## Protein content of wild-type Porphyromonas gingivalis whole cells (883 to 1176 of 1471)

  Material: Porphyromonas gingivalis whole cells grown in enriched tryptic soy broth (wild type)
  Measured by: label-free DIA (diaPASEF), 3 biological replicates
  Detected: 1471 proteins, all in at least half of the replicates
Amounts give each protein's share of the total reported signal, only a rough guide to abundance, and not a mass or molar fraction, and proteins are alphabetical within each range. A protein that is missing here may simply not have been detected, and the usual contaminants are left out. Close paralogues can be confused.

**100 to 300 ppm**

| symbol | accession | protein |
| --- | --- | --- |
| clpC | B2RGN2 | ATP-dependent Clp protease ATP-binding subunit ClpC |
| dnaG | B2RLM5 | DNA primase |
| dtd | B2RM63 | D-aminoacyl-tRNA deacylase |
| fimC | B2RH57 | Major fimbrium subunit FimC |
| kdsB | B2RLM4 | 3-deoxy-manno-octulosonate cytidylyltransferase |
| luxS | B2RKU8 | S-ribosylhomocysteine lyase |
| menA | B2RGX5 | 1,4-dihydroxy-2-naphthoate octaprenyltransferase |
| miaB | B2RKG6 | tRNA-2-methylthio-N(6)-dimethylallyladenosine synthase |
| mltG | B2RHU2 | Endolytic murein transglycosylase |
| PGN_0021 | B2RGP5 | Probable hydrolase |
| PGN_0025 | B2RGP9 | Probable SpoU rRNA methylase family protein |
| PGN_0252 | B2RHC6 | Putative membrane-bound lytic murein transglycosylase D |
| PGN_0268 | B2RHE2 | Protoporphyrinogen oxidase |
| PGN_0282 | B2RHF6 | 2',3'-cyclic-nucleotide 2'-phosphodiesterase |
| PGN_0297 | B2RHH1 | Outer membrane protein beta-barrel domain-containing protein |
| PGN_0334 | B2RHK8 | DUF1343 domain-containing protein |
| PGN_0357 | B2RHN1 | ABC transporter membrane protein |
| PGN_0361 | B2RHN5 | Putative glycosyl transferase family 2 |
| PGN_0390 | B2RHR4 | GntR family transcriptional regulator |
| PGN_0392 | B2RHR6 | CinA C-terminal domain-containing protein |
| PGN_0406 | B2RHT0 | Alpha-mannosidase |
| PGN_0410 | B2RHT4 | Probable RNA pseudouridylate synthase |
| PGN_0609 | B2RID3 | Probable DNA mismatch repair protein |
| PGN_0669 | B2RIJ3 | ABC transporter ATP-binding protein |
| PGN_0685 | B2RIK9 | Putative iron compound ABC transporter ATP-binding protein |
| PGN_0687 | B2RIL1 | Putative iron compound ABC transporter periplasmic iron compound-binding protein |
| PGN_0735 | B2RIQ9 | Adenosylcobinamide kinase |
| PGN_0757 | B2RIT1 | Haloacid dehalogenase |
| PGN_0759 | B2RIT3 | Phospholipid/glycerol acyltransferase domain-containing protein |
| PGN_0775 | B2RIU9 | Two-component system response regulator |
| PGN_0777 | B2RIV1 | Probable glycosyl transferase |
| PGN_0786 | B2RIW0 | DUF2130 domain-containing protein |
| PGN_0858 | B2RJ32 | Probable ABC transporter ATP-binding protein |
| PGN_0862 | B2RJ36 | Type III restriction enzyme, res subunit |
| PGN_0873 | B2RJ47 | DUF3256 domain-containing protein |
| PGN_0877 | B2RJ51 | SNF2-related helicase |
| PGN_0886 | B2RJ60 | Putative cation efflux protein |
| PGN_0900 | B2RJ74 | Thiol protease |
| PGN_0930 | B2RJA4 | Uncharacterized protein |
| PGN_0946 | B2RJC0 | SSD domain-containing protein |
| PGN_0949 | B2RJC3 | ABC transporter ATP-binding protein |
| PGN_0974 | B2RJE8 | Putative shikimate 5-dehydrogenase |
| PGN_0977 | B2RJF1 | PhoH-like protein |
| PGN_0996 | B2RJH0 | TPR domain protein |
| PGN_1028 | B2RJK2 | Uncharacterized protein |
| PGN_1053 | B2RJM7 | Putative phospho-2-dehydro-3-deoxyheptonate aldolase/chorismate mutase |
| PGN_1114 | B2RJT8 | DUF4286 domain-containing protein |
| PGN_1115 | B2RJT9 | Putative hemagglutinin |
| PGN_1190 | B2RK14 | RNA methyltransferase |
| PGN_1240 | B2RK64 | Glycosyl transferase |
| PGN_1314 | B2RKD8 | DNA 3'-5' helicase |
| PGN_1320 | B2RKE4 | ABC transporter permease |
| PGN_1352 | B2RKH6 | ClbS/DfsB family four-helix bundle protein |
| PGN_1408 | B2RKN2 | RCK C-terminal domain-containing protein |
| PGN_1424 | B2RKP8 | Putative partial Type II restriction enzyme |
| PGN_1493 | B2RKW7 | Fibronectin type-III domain-containing protein |
| PGN_1502 | B2RKX6 | DUF3298 domain-containing protein |
| PGN_1528 | B2RL02 | SAM-dependent MTase RsmB/NOP-type domain-containing protein |
| PGN_1538 | B2RL12 | Putative cation efflux system |
| PGN_1539 | B2RL13 | Putative ABC transport system exported protein |
| PGN_1553 | B2RL27 | Organic solvent tolerance-like N-terminal domain-containing protein |
| PGN_1595 | B2RL69 | DUF5063 domain-containing protein |
| PGN_1597 | B2RL71 | PUA domain-containing protein |
| PGN_1602 | B2RL76 | Putative flavoredoxin |
| PGN_1623 | B2RL97 | Uncharacterized protein |
| PGN_1642 | B2RLB6 | PG-0320-like C-terminal domain-containing protein |
| PGN_1683 | B2RLF7 | Probable ABC transporter permease protein |
| PGN_1788 | B2RLR2 | Carboxyl-terminal processing protease |
| PGN_1796 | B2RLS0 | TIR domain-containing protein |
| PGN_1964 | B2RM87 | Probable CRISPR-associated helicase Cas3 core |
| PGN_1973 | B2RM96 | Probable phosphoglycerate mutase |
| PGN_1986 | B2RMA9 | DNA-binding protein, histone-like family |
| PGN_2038 | B2RMG1 | ABC-2 type transporter transmembrane domain-containing protein |
| PGN_2069 | B2RMJ2 | Putative pre-16S rRNA nuclease |
| PGN_2085 | B2RMK8 | Putative Fe-S oxidoreductases |
| porK | B2RLF0 | Por secretion system protein porK/gldK |
| porQ | B2RIG9 | Por secretion system protein porQ |
| porR | B2RK60 | Regulator PorR |
| prfC | B2RHI7 | Peptide chain release factor 3 |
| rex | B2RGP4 | Redox-sensing transcriptional repressor Rex |
| rlmN | B2RMI0 | Probable dual-specificity RNA methyltransferase RlmN |
| rnc | B2RLH7 | Ribonuclease 3 |
| ung | B2RHL6 | Uracil-DNA glycosylase |
| vimA | B2RJN0 | Virulence modulating gene A |
| wzt | B2RKI7 | ABC transporter ATP-binding protein |

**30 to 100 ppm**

| gene name | accession | protein name |
| --- | --- | --- |
| aroC | B2RJS8 | Chorismate synthase |
| bioA | B2RH07 | Adenosylmethionine-8-amino-7-oxononanoate aminotransferase |
| bioB | B2RH08 | Biotin synthase |
| cobQ | B2RK84 | Cobyric acid synthase |
| cobS | B2RIR1 | Adenosylcobinamide-GDP ribazoletransferase |
| def | B2RMJ1 | Peptide deformylase |
| dut | B2RJH1 | Deoxyuridine 5'-triphosphate nucleotidohydrolase |
| dxr | B2RJX5 | 1-deoxy-D-xylulose 5-phosphate reductoisomerase |
| ispD | B2RJ15 | 2-C-methyl-D-erythritol 4-phosphate cytidylyltransferase |
| lacZI | B2RIM5 | beta-galactosidase |
| lacZII | B2RJL9 | Beta-galactosidase |
| lgt | B2RJ03 | Phosphatidylglycerol--prolipoprotein diacylglyceryl transferase |
| lipA | B2RKU2 | Lipoyl synthase |
| lipB | B2RJV5 | Octanoyltransferase |
| lpxK | B2RIK3 | Tetraacyldisaccharide 4'-kinase |
| menG | B2RJE9 | Demethylmenaquinone methyltransferase |
| mnmE | B2RJN6 | tRNA modification GTPase MnmE |
| mnmG | B2RM61 | tRNA uridine 5-carboxymethylaminomethyl modification enzyme MnmG |
| mraY | B2RIE8 | Phospho-N-acetylmuramoyl-pentapeptide-transferase |
| mscL | B2RJU3 | Large-conductance mechanosensitive channel |
| murQ | B2RK20 | N-acetylmuramic acid 6-phosphate etherase |
| mutL | B2RL29 | DNA mismatch repair protein MutL |
| mutS2 | B2RL55 | Endonuclease MutS2 |
| nadD | B2RMD0 | Probable nicotinate-nucleotide adenylyltransferase |
| obg | B2RIY7 | GTPase Obg |
| PGN_0012 | B2RGN6 | Two-component system response regulator |
| PGN_0017 | B2RGP1 | Sulfate transporter permease |
| PGN_0030 | B2RGQ4 | beta-mannosidase |
| PGN_0031 | B2RGQ5 | DNA recombination protein RmuC |
| PGN_0034 | B2RGQ8 | DNA polymerase III subunit alpha |
| PGN_0070 | B2RGU4 | Uncharacterized protein |
| PGN_0081 | B2RGV5 | Multidrug export protein MepA |
| PGN_0088 | B2RGW2 | Putative transcriptional regulator |
| PGN_0102 | B2RGX6 | Transcriptional regulator |
| PGN_0126 | B2RH00 | Putative transmembrane glucose/galactose transporter |
| PGN_0145 | B2RH19 | DUF490 domain-containing protein |
| PGN_0148 | B2RH22 | AsmA domain-containing protein |
| PGN_0206 | B2RH80 | Lipid-A-disaccharide synthase |
| PGN_0211 | B2RH85 | ATPase domain-containing protein |
| PGN_0228 | B2RHA2 | Probable coenzyme F390 synthetase |
| PGN_0232 | B2RHA6 | Probable glycosyl transferase family 2 |
| PGN_0238 | B2RHB2 | DUF4924 domain-containing protein |
| PGN_0239 | B2RHB3 | Putative type I phosphodiesterase-nucleotide pyrophosphatase |
| PGN_0247 | B2RHC1 | Magnesium transporter MgtE |
| PGN_0253 | B2RHC7 | DUF5683 domain-containing protein |
| PGN_0260 | B2RHD4 | Lipoprotein |
| PGN_0262 | B2RHD6 | LysM domain-containing protein |
| PGN_0267 | B2RHE1 | Riboflavin biosynthesis protein RibD |
| PGN_0317 | B2RHJ1 | Decarboxylating precorrin-6Y C5,15-methyltransferase |
| PGN_0319 | B2RHJ3 | Probable RNA polymerase sigma-70 factor ECF subfamily |
| PGN_0340 | B2RHL4 | Carboxyl-terminal processing protease |
| PGN_0389 | B2RHR3 | Putative cytidine/deoxycytidylate deaminase |
| PGN_0397 | B2RHS1 | Putative auxin-regulated protein |
| PGN_0398 | B2RHS2 | ABC transporter ATP-binding protein MsbA family |
| PGN_0415 | B2RHT9 | site-specific DNA-methyltransferase (adenine-specific) |
| PGN_0416 | B2RHU0 | Putative type II DNA modification methyltransferase |
| PGN_0419 | B2RHU3 | Putative dinucleotide-utilizing enzyme involved in molybdopterin and thiamine biosynthesis |
| PGN_0422 | B2RHU6 | YrdC-like domain-containing protein |
| PGN_0430 | B2RHV4 | Putative ATP-binding component of ABC transporter protein |
| PGN_0466 | B2RHZ0 | Cardiolipin synthase |
| PGN_0468 | B2RHZ2 | DUF452 domain-containing protein |
| PGN_0470 | B2RHZ4 | Tail specific protease domain-containing protein |
| PGN_0476 | B2RI00 | Secreted protein |
| PGN_0486 | B2RI10 | Outer membrane lipoprotein carrier protein LolA |
| PGN_0511 | B2RI35 | MmcQ-like protein |
| PGN_0537 | B2RI61 | Probable transcriptional regulator Crp family |
| PGN_0554 | B2RI78 | MotA/TolQ/ExbB proton channel domain-containing protein |
| PGN_0606 | B2RID0 | Glucosamine-6-phosphate isomerase |
| PGN_0608 | B2RID2 | CYTH domain-containing protein |
| PGN_0622 | B2RIE6 | Penicillin-binding protein |
| PGN_0626 | B2RIF0 | Probable peptidoglycan glycosyltransferase FtsW |
| PGN_0647 | B2RIH1 | Hydroxymethylbutenyl pyrophosphate reductase |
| PGN_0684 | B2RIK8 | Adenosylcobinamide amidohydrolase |
| PGN_0697 | B2RIM1 | DUF2520 domain-containing protein |
| PGN_0702 | B2RIM6 | Aminoglycoside phosphotransferase domain-containing protein |
| PGN_0714 | B2RIN8 | nicotinamidase |
| PGN_0726 | B2RIQ0 | NIF system FeS cluster assembly NifU C-terminal domain-containing protein |
| PGN_0732 | B2RIQ6 | DUF5106 domain-containing protein |
| PGN_0738 | B2RIR2 | Putative phosphoglycerate mutase |
| PGN_0747 | B2RIS1 | Probable anthranilate synthase component II |
| PGN_0751 | B2RIS5 | Putative cationic transporter |
| PGN_0761 | B2RIT5 | Pseudouridine synthase |
| PGN_0766 | B2RIU0 | cysteine desulfurase |
| PGN_0787 | B2RIW1 | Mpv17 / PMP22 family protein |
| PGN_0794 | B2RIW8 | DUF2891 domain-containing protein |
| PGN_0802 | B2RIX6 | Probable glycoprotease |
| PGN_0812 | B2RIY6 | B3/B4 tRNA-binding domain-containing protein |
| PGN_0818 | B2RIZ2 | BAX inhibitor (BI)-1/YccA family protein |
| PGN_0824 | B2RIZ8 | tRNA nucleotidyltransferase |
| PGN_0836 | B2RJ10 | Outer membrane protein beta-barrel domain-containing protein |
| PGN_0883 | B2RJ57 | Peptidase S54 rhomboid domain-containing protein |
| PGN_0889 | B2RJ63 | Potassium uptake protein TrkA |
| PGN_0896 | B2RJ70 | Probable D-alanyl-D-alanine carboxypeptidase |
| PGN_0907 | B2RJ81 | HTH cro/C1-type domain-containing protein |
| PGN_0917 | B2RJ91 | Tyrosine type site-specific recombinase |
| PGN_0936 | B2RJB0 | Putative glycerate dehydrogenase |
| PGN_0948 | B2RJC2 | Porin |
| PGN_0950 | B2RJC4 | ABC transporter ATP-binding protein |
| PGN_0992 | B2RJG6 | Riboflavin biosynthesis protein |
| PGN_0993 | B2RJG7 | Putative peptidase M23/M37 family |
| PGN_1002 | B2RJH6 | AMP nucleosidase |
| PGN_1015 | B2RJI9 | Putative DNA polymerase III delta prime subunit |
| PGN_1023 | B2RJJ7 | Acid phosphatase OlpA |
| PGN_1026 | B2RJK0 | Glycosyl transferase family 2 |
| PGN_1061 | B2RJN5 | Uncharacterized protein |
| PGN_1092 | B2RJR6 | ATP-dependent exoDNAse alpha subunit |
| PGN_1093 | B2RJR7 | DUF3078 domain-containing protein |
| PGN_1108 | B2RJT2 | RNA polymerase sigma factor |
| PGN_1123 | B2RJU7 | DUF4421 domain-containing protein |
| PGN_1134 | B2RJV8 | Glycosyl transferase family 1 domain-containing protein |
| PGN_1135 | B2RJV9 | Putative glycosyltransferase |
| PGN_1137 | B2RJW1 | DAGKc domain-containing protein |
| PGN_1138 | B2RJW2 | Rieske domain-containing protein |
| PGN_1142 | B2RJW6 | Probable acetyltransferase |
| PGN_1146 | B2RJX0 | N-acetyltransferase domain-containing protein |
| PGN_1156 | B2RJY0 | Glycerol-3-phosphate dehydrogenase |
| PGN_1168 | B2RJZ2 | Probable DNA mismatch repair protein MutS |
| PGN_1184 | B2RK08 | Radical SAM core domain-containing protein |
| PGN_1197 | B2RK21 | Uncharacterized protein |
| PGN_1199 | B2RK23 | DNA-binding protein histone-like family |
| PGN_1233 | B2RK57 | Bacterial sugar transferase domain-containing protein |
| PGN_1261 | B2RK85 | Corrinoid adenosyltransferase |
| PGN_1263 | B2RK87 | Uncharacterized protein |
| PGN_1298 | B2RKC2 | 6-carboxy-5,6,7,8-tetrahydropterin synthase |
| PGN_1301 | B2RKC5 | Probable transcriptional regulator |
| PGN_1305 | B2RKC9 | Putative N-acetylmuramoyl-L-alanine amidase |
| PGN_1308 | B2RKD2 | Manganese transport regulator |
| PGN_1313 | B2RKD7 | Sulfatase N-terminal domain-containing protein |
| PGN_1332 | B2RKF6 | Putative para-aminobenzoate synthase component I |
| PGN_1345 | B2RKG9 | ABC transporter permease |
| PGN_1360 | B2RKI4 | Probable oxidoreductase |
| PGN_1362 | B2RKI6 | Probable exported transglycosylase protein |
| PGN_1378 | B2RKK2 | Replicative DNA helicase |
| PGN_1383 | B2RKK7 | DNA alkylation repair protein |
| PGN_1384 | B2RKK8 | Probable 1-acyl-sn-glycerol-3-phosphate acetyltransferase |
| PGN_1415 | B2RKN9 | DNA-binding protein histone-like family |
| PGN_1455 | B2RKS9 | PD-(D/E)XK endonuclease-like domain-containing protein |
| PGN_1461 | B2RKT5 | Putative spore maturation protein A/B |
| PGN_1484 | B2RKV8 | Methylated-DNA--protein-cysteine methyltransferase |
| PGN_1486 | B2RKW0 | YbbR-like domain-containing protein |
| PGN_1498 | B2RKX2 | SPOR domain-containing protein |
| PGN_1507 | B2RKY1 | SH3b domain-containing protein |
| PGN_1511 | B2RKY5 | Probable hemolysin |
| PGN_1522 | B2RKZ6 | GLPGLI family protein |
| PGN_1547 | B2RL21 | Putative auto-transporter adhesin head GIN domain-containing protein |
| PGN_1582 | B2RL56 | Zinc metalloprotease |
| PGN_1598 | B2RL72 | Probable glutamine ABC transporter |
| PGN_1600 | B2RL74 | TPM domain-containing protein |
| PGN_1622 | B2RL96 | Uncharacterized protein |
| PGN_1625 | B2RL99 | Plasmid pRiA4b Orf3-like domain-containing protein |
| PGN_1627 | B2RLA1 | Probable 4-amino-4-deoxy-L-arabinose transferase |
| PGN_1636 | B2RLB0 | Porin |
| PGN_1651 | B2RLC5 | Putative glycosyltransferase |
| PGN_1691 | B2RLG5 | Putative cysteine desulfurase |
| PGN_1700 | B2RLH4 | Probable metal uptake system ABC transporter ATP-binding protein |
| PGN_1708 | B2RLI2 | Magnesium chelatase subunit ChlI |
| PGN_1724 | B2RLJ8 | 4,4'-diaponeurosporenoate glycosyltransferase |
| PGN_1730 | B2RLK4 | Phosphatidylglycerol lysyltransferase C-terminal domain-containing protein |
| PGN_1738 | B2RLL2 | Putative long-chain-fatty-acid-CoA ligase |
| PGN_1775 | B2RLP9 | DUF3943 domain-containing protein |
| PGN_1793 | B2RLR7 | AAA family ATPase |
| PGN_1795 | B2RLR9 | Uncharacterized protein |
| PGN_1802 | B2RLS6 | L-ornithine N(alpha)-acyltransferase |
| PGN_1803 | B2RLS7 | Phospholipid/glycerol acyltransferase domain-containing protein |
| PGN_1814 | B2RLT8 | Rhodanese domain-containing protein |
| PGN_1873 | B2RLZ7 | DUF3667 domain-containing protein |
| PGN_1874 | B2RLZ8 | 3-phosphoshikimate 1-carboxyvinyltransferase |
| PGN_1886 | B2RM10 | Putative NAD dependent epimerase |
| PGN_1897 | B2RM21 | Putative transport related membrane protein |
| PGN_1898 | B2RM22 | Probable transport protein |
| PGN_1933 | B2RM57 | Uncharacterized protein |
| PGN_1935 | B2RM59 | Uncharacterized protein |
| PGN_1953 | B2RM77 | TonB-dependent outer membrane receptor |
| PGN_1975 | B2RM98 | Cys-tRNA(Pro)/Cys-tRNA(Cys) deacylase |
| PGN_1988 | B2RMB1 | Thioredoxin domain-containing protein |
| PGN_2011 | B2RMD4 | Putative helicase |
| PGN_2030 | B2RMF3 | Outer membrane protein beta-barrel domain-containing protein |
| PGN_2039 | B2RMG2 | ABC-2 type transporter transmembrane domain-containing protein |
| PGN_2050 | B2RMH3 | DNA 3'-5' helicase |
| PGN_2051 | B2RMH4 | Putative acyltransferase ACT14924-like acyltransferase domain-containing protein |
| PGN_2065 | B2RMI8 | Putative Lys-and Rgp-gingipain domain protein |
| PGN_2091 | B2RML4 | TPR domain protein |
| porY | B2RMC4 | histidine kinase |
| prmA | B2RIK0 | Ribosomal protein L11 methyltransferase |
| pth | B2RHF2 | Peptidyl-tRNA hydrolase |
| queE | B2RKC1 | 7-carboxy-7-deazaguanine synthase |
| recF | B2RL41 | DNA replication and repair protein RecF |
| rimM | B2RJX6 | Ribosome maturation factor RimM |
| rimO | B2RHD7 | Ribosomal protein uS12 methylthiotransferase RimO |
| rimP | B2RHM7 | Ribosome maturation factor RimP |
| rlmH | B2RH13 | Ribosomal RNA large subunit methyltransferase H |
| rpe | B2RI42 | Ribulose-phosphate 3-epimerase |
| rpoN | B2RK26 | RNA polymerase sigma-54 factor |
| rsmA | B2RHC2 | Ribosomal RNA small subunit methyltransferase A |
| rsmG | B2RJS0 | Ribosomal RNA small subunit methyltransferase G |
| ruvB | B2RKV6 | Holliday junction branch migration complex subunit RuvB |
| selD | B2RLG7 | Selenide, water dikinase |
| tgt | B2RKU6 | Queuine tRNA-ribosyltransferase |
| tilS | B2RMB4 | tRNA(Ile)-lysidine synthase |
| traG | B2RGT9 | Conserved protein found in conjugate transposon TraG |
| traI | B2RGT8 | Putative conserved protein found in conjugate transposon TraI |
| traM | B2RGT4 | Conserved protein found in conjugate transposon TraM |
| traP | B2RGT1 | Probable conserved protein found in conjugate transposon TraP |
| trmB | B2RJG3 | tRNA (guanine-N(7)-)-methyltransferase |
| truB | B2RI94 | tRNA pseudouridine synthase B |
| uvrAII | B2RMJ8 | UvrABC system protein A |
| wbaP | B2RM20 | Galactose-1-phosphate transferase |
| xpt | B2RH69 | Xanthine phosphoribosyltransferase |
| ybeY | B2RKT6 | Endoribonuclease YbeY |